## Rattus norvegicus Rai14 – Ankycorbin [Q5U312]

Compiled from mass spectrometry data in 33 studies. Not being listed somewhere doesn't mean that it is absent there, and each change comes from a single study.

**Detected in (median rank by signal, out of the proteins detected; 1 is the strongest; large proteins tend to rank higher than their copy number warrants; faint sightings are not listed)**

Sertoli cells [no. 480 of 4400 (1 study)]
cardiomyocyte-neuron co-culture [no. 480 of 2500 (1 study)]
spermatids [no. 660 of 4200 (1 study)]
spermatocytes [no. 920 of 4300 (1 study)]
bone marrow mesenchymal stromal cells [no. 1300 of 7300 (1 study)]
R28 cells [no. 1000 of 4200 (1 study)]
glomerulus [no. 1300 of 6200 (1 study)]
neurointermediate lobe of pituitary [no. 1500 of 7400 (2 studies, 1300 to 1800)]
lung [no. 1600 of 5100 (3 studies, 1300 to 2300)]
heart primordium [no. 2000 of 7200 (1 study)]
cardiomyocytes [no. 1500 of 4000 (3 studies, 540 to 1800)]
kidney tubules [no. 1900 of 5900 (1 study)]
astrocytes [no. 1600 of 3700 (1 study)]
INS-1E cells [no. 2700 of 10000 (1 study)]
kidney [no. 2400 of 7300 (3 studies, 1800 to 3200)]
cardiac fibroblasts [no. 1600 of 2800 (1 study)]
liver [no. 1800 of 3600 (6 studies, 430 to 2700)]
spleen [no. 1700 of 2600 (1 study)]
heart [no. 2700 of 6500 (2 studies, 1500 to 3900)]
primitive heart tube [no. 2900 of 7100 (1 study)]
atrial cardiomyocytes [no. 2300 of 4400 (1 study)]
testis [no. 2700 of 4400 (2 studies, 2100 to 3300)]
left ventricle [no. 3200 of 5400 (1 study)]
left atrium [no. 3400 of 5600 (1 study)]
right ventricle [no. 3400 of 5300 (1 study)]
trigeminal ganglion [no. 3300 of 4800 (1 study)]
right atrium [no. 3600 of 5700 (1 study)]
spinal cord [no. 4800 of 7100 (1 study)]

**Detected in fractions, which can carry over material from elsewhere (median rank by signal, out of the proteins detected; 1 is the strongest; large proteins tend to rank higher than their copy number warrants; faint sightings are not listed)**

INS-1E cells, nucleus [no. 720 of 9300 (1 study)]
INS-1E cells, membranes [no. 2100 of 9300 (1 study)]

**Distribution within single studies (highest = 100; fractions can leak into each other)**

lung 100, testis 35, kidney 35
tumor cell spheroids 100, angiotumoroids 43
fractions of INS-1E cells: nucleus 100, membranes 16, cytoplasm 15, whole 12

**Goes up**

Tbx18 transduction vs GFP transduction [neonatal rat ventricular myocytes in culture]: 1.9x (n=5)

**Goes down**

angiotumoroid (tumor cells plus microvascular fragments) vs tumor cell spheroid [angiotumoroids of primary rat breast tumor cells co-cultured with adipose-derived microvascular fragments in low-attachment culture vs spheroids of primary rat breast tumor cells grown in low-attachment culture]: 2.3x (n=4)

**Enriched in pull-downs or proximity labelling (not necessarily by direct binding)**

AKAP2 immunoprecipitation vs control IgG [anti-AKAP2 immunoprecipitations from primary rat cardiac fibroblasts]: quantified only in AKAP2 IP (n=3)

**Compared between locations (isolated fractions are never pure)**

nucleus vs total lysate [Rattus norvegicus INS-1E cells]: 7.7x higher (n=3)
kidney vs lung [Rattus norvegicus]: 2.7x lower (n=8, technical repeats)
tubules vs glomeruli, after ex vivo perifusion [Rattus norvegicus]: 1.9x lower (n=3)
lung vs kidney [Rattus norvegicus]: 2.7x higher (n=4)

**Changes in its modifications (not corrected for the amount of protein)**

S293 phosphorylation (Q5U312): DNP vs untreated [differentiated rat L6 myotubes]: 2.7x lower (n=4)
S318 phosphorylation (Q5U312): hyperosmotic stress vs untreated [differentiated rat L6 myotubes]: 1.8x lower (n=3)
T297 phosphorylation (Q5U312): DNP vs untreated [differentiated rat L6 myotubes]: 2.4x lower (n=4)
T297 phosphorylation (Q5U312): aripiprazole vs untreated [differentiated rat L6 myotubes]: 1.9x lower (n=4)
T297 phosphorylation (Q5U312): TPA vs untreated [differentiated rat L6 myotubes]: 4.3x higher (n=3)